== Mus musculus Ticrr – Treslin ==

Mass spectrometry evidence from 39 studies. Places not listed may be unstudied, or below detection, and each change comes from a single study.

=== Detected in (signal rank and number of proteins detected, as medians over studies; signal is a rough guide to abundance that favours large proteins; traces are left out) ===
• mast cells	#450 of 6600 (1 study)
• CGR8 cells	#830 of 6000 (1 study)
• gonadal white adipocytes	#1900 of 7600 (1 study)
• femur	#2800 of 6200 (1 study)
• forearm bone	#3000 of 6400 (1 study)
• spermatogonia	#2700 of 4600 (1 study)
• cortical GFP-negative cells	#2500 of 3900 (2 studies, 2000 to 3000)
• embryonic stem cells	#3200 of 6400 (9 studies, middle half 2700 to 3900)
• pelvis	#3200 of 6100 (1 study)
• B cells	#3600 of 7500 (1 study)
• IMG microglial cells	#3800 of 8100 (1 study)
• lymph node T cells	#3900 of 7000 (1 study)
• CD8+ T cells	#4000 of 6700 (1 study)
• Th17 cells	#4000 of 6000 (1 study)
• Ba/F3 cells	#3900 of 5700 (1 study)
• T cells	#5000 of 7400 (1 study)
• embryonic fibroblasts	#5200 of 7700 (1 study)
• blood progenitor cells	#5500 of 8300 (1 study)

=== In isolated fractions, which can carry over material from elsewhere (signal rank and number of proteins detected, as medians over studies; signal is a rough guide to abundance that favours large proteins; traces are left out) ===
• embryonic stem cells, mitotic chromosomes	#750 of 3100 (1 study)

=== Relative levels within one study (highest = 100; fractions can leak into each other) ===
• fractions of neural stem cells: nucleus 100, whole 39, cytosol 25

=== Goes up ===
• anti-CD40 + IL-4 (40 h) vs naive — B cells purified from lymph nodes of adult C57BL/6 mice — quantified only in CD40 + IL-4 (n=3)
• anti-IgM (40 h) vs naive — B cells purified from lymph nodes of adult C57BL/6 mice — quantified only in IgM (n=3)
• anti-IgM + anti-CD40 (40 h) vs naive — B cells purified from lymph nodes of adult C57BL/6 mice — quantified only in IgM + CD40 (n=3)
• anti-IgM + anti-CD40 + IL-4 (40 h) vs naive — B cells purified from lymph nodes of adult C57BL/6 mice — quantified only in IgM + CD40 + IL-4 (n=3)
• anti-IgM + IL-4 (40 h) vs naive — B cells purified from lymph nodes of adult C57BL/6 mice — quantified only in IgM + IL-4 (n=3)
• untreated culture for 12 h vs 0 h — cultured early preimplantation embryos of mice — 4.3× (n=2)
• 2i + LIF medium vs serum + LIF medium — chromatin purified by SPACE from 46C mouse embryonic stem cells — 3.1× (n=2)
• 2i + LIF medium vs serum + LIF medium — 46C mouse embryonic stem cells — 1.8× (n=2)
• zygotene vs leptotene spermatocytes — sorted male germ cells from mouse testis — 3.5× (n=3)

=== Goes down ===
• midostaurin (100 nM, 24 h) vs untreated — subcellular fractions of mouse Ba/F3 cells expressing FLT3-ITD in the juxtamembrane domain — 2.4× (n=3)
• CD3/CD28 activation for 24 h vs non-stimulated, empty vector — primary CD4+ T cells from mice transduced with an empty vector — 1.5× (n=4)
• 24 h of epiblast-like cell induction vs untreated — mouse embryonic stem cells (E14TG2a) differentiated towards epiblast-like cells — 1.9× (n=4)
• 48 h of epiblast-like cell induction vs untreated — mouse embryonic stem cells (E14TG2a) differentiated towards epiblast-like cells — 3.3× (n=4)
• 72 h of epiblast-like cell induction vs untreated — mouse embryonic stem cells (E14TG2a) differentiated towards epiblast-like cells — 3.8× (n=4)
• serum/LIF steady state vs 2iL ground state — mouse E14Tg2a embryonic stem cells — 1.6× (n=3)
• epiblast-like stem cells (72 h) vs 2iL ground state — mouse E14Tg2a embryonic stem cells — quantified only in 2iL ground state (n=3)
• 2iL to serum/LIF for 1 day vs 2iL — mouse E14Tg2a embryonic stem cells — quantified only in 2iL ground state (n=3)
• 2iL to serum/LIF for 3 days vs 2iL — mouse E14Tg2a embryonic stem cells — quantified only in 2iL ground state (n=3); this study has 2 more such comparisons
• Ctu1 knockout vs control, both with 50 nM rapamycin — mouse EPP2 pancreatic cancer cells with doxycycline-induced Cas9 — 1.8× (n=5)
• Elp3 knockout vs control, both with 50 nM rapamycin — mouse EPP2 pancreatic cancer cells with doxycycline-induced Cas9 — 1.8× (n=5)
• late 2-cell embryo vs late 1-cell embryo — mouse oocytes and preimplantation embryos — 2.1× (n=3)
• IgE and IL-33 vs untreated — cultured primary mouse mast cells — 1.8× (n=4)
• IL-4 and IL-33 vs untreated — cultured primary mouse mast cells — 1.8× (n=4)
• IgE, IL-4 and IL-33 vs untreated — cultured primary mouse mast cells — 1.8× (n=4)
• early pachytene vs zygotene spermatocytes — sorted male germ cells from mouse testis — 1.5× (n=3)
• early diplotene vs late pachytene spermatocytes — sorted male germ cells from mouse testis — 1.6× (n=3)

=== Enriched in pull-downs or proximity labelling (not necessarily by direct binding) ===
• flow-sorted mitotic chromosomes vs mitotic lysate pellet — mitotic lysate pellet of metaphase-arrested mouse E14Tg2a embryonic stem cells — 4× (n=3)
• H3K9me3-targeted ProtA-Turbo vs IgG-targeted control, in Suv39h wild-type cells — streptavidin pull-downs after antibody-targeted ProtA-Turbo biotinylation in mouse embryonic stem cells — 6.1× (n=2)

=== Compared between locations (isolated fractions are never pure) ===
• GFP-positive interneurons vs GFP-negative cells, both sham — Mus musculus — 3× higher (n=6)
• nucleus vs whole cell input — mouse neural stem cells — 2.5× higher (n=4)
• nucleus vs cytosol — mouse neural stem cells — 3.9× higher (n=4)

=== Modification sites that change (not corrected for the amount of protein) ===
• S1064 phosphorylation (Q8BQ33): EPO vs untreated, wild-type JAK2 — mouse Ba/F3 pro-B cells expressing JAK2 — 1.9× lower (n=4)
• S1064 phosphorylation (Q8BQ33): quizartinib (24 h) vs untreated — mouse Ba/F3 cells expressing FLT3-ITD with the insertion in the juxtamembrane domain — 1.7× lower (n=4)
• S1064 phosphorylation (Q8BQ33): day 3 vs day 1 after plating, wild-type Erk1 — mouse NIH3T3 cell clones stably expressing human Erk1 — 2.4× lower (n=3)
• S1167 phosphorylation (Q8BQ33): 72 h of epiblast-like cell induction vs untreated — mouse embryonic stem cells (E14TG2a) differentiated towards epiblast-like cells — 4.2× lower (n=4)
• S1180 phosphorylation (Q8BQ33): 72 h of epiblast-like cell induction vs untreated — mouse embryonic stem cells (E14TG2a) differentiated towards epiblast-like cells — 2.4× lower (n=4)
• S1180 phosphorylation (Q8BQ33): day 3 vs day 1 after plating, wild-type Erk1 — mouse NIH3T3 cell clones stably expressing human Erk1 — 2.3× lower (n=3)
• S1340 phosphorylation (Q8BQ33): EPO vs untreated, wild-type JAK2 — mouse Ba/F3 pro-B cells expressing JAK2 — 1.6× lower (n=4)
• S1369 phosphorylation (Q8BQ33): Ybx1 shRNA knockdown vs non-targeting shRNA — mouse Ba/F3 pro-B cells expressing JAK2 V617F — 2× lower (n=4)
• S1439 phosphorylation (Q8BQ33): 72 h of epiblast-like cell induction vs untreated — mouse embryonic stem cells (E14TG2a) differentiated towards epiblast-like cells — 2.6× lower (n=4)
• S1531 phosphorylation (Q8BQ33): JAK2 V617F vs wild-type JAK2, both untreated — mouse Ba/F3 pro-B cells expressing JAK2 — quantified only in V617F untreated (n=4)
• S1763 phosphorylation (Q8BQ33): 4OHT induction of cRAF-ErT2 (2 h) vs non-induced, both with DMSO — Erk1-knockout, Erk2-null mouse embryonic stem cells expressing analogue-sensitive Erk2 Q103A and inducible cRAF-ErT2 — 2.9× higher (n=3)
• S1778 phosphorylation (Q8BQ33): quizartinib (24 h) vs untreated — mouse Ba/F3 cells expressing FLT3-ITD with the insertion in the juxtamembrane domain — 1.9× lower (n=4)
• S1826 phosphorylation (Q8BQ33): 5 min of epiblast-like cell induction vs untreated — mouse embryonic stem cells (E14TG2a) differentiated towards epiblast-like cells — 34× higher (n=4)
• S599 phosphorylation (Q8BQ33): EPO vs untreated, wild-type JAK2 — mouse Ba/F3 pro-B cells expressing JAK2 — 1.8× higher (n=4)
• S599 phosphorylation (Q8BQ33): 72 h of epiblast-like cell induction vs untreated — mouse embryonic stem cells (E14TG2a) differentiated towards epiblast-like cells — 2.3× lower (n=4)
• S830 phosphorylation (Q8BQ33): HBSS starvation (1 h) vs fed DMEM, in ULK1-re-expressing cells — ULK1/ULK2 double knockout mouse embryonic fibroblasts — 3.7× lower (n=5)
• S830 phosphorylation (UID51620): 0.1 Gy X-rays vs unirradiated, 4 h after irradiation — mouse IB10 embryonic stem cells — 2.1× lower (n=6)
• S830 phosphorylation (UID51620): 0.1 Gy X-rays vs unirradiated, 24 h after irradiation — mouse IB10 embryonic stem cells — 1.9× higher (n=6)
• S866 phosphorylation (Q8BQ33): 4OHT induction of cRAF-ErT2 (2 h) vs non-induced, both with DMSO — Erk1-knockout, Erk2-null mouse embryonic stem cells expressing analogue-sensitive Erk2 Q103A and inducible cRAF-ErT2 — 1.6× higher (n=3)
• S919 phosphorylation (Q8BQ33): quizartinib (24 h) vs untreated — mouse Ba/F3 cells expressing FLT3-ITD with the insertion in the juxtamembrane domain — 2.4× lower (n=4)
• S934 phosphorylation (Q8BQ33): Ybx1 shRNA knockdown vs non-targeting shRNA — mouse Ba/F3 pro-B cells expressing JAK2 V617F — 1.5× lower (n=4)
• S953 phosphorylation (Q8BQ33): 4OHT induction of cRAF-ErT2 (2 h) vs non-induced, both with DMSO — Erk1-knockout, Erk2-null mouse embryonic stem cells expressing analogue-sensitive Erk2 Q103A and inducible cRAF-ErT2 — 1.9× lower (n=3)
• T1159 phosphorylation (Q8BQ33): 72 h of epiblast-like cell induction vs untreated — mouse embryonic stem cells (E14TG2a) differentiated towards epiblast-like cells — 5.3× lower (n=4)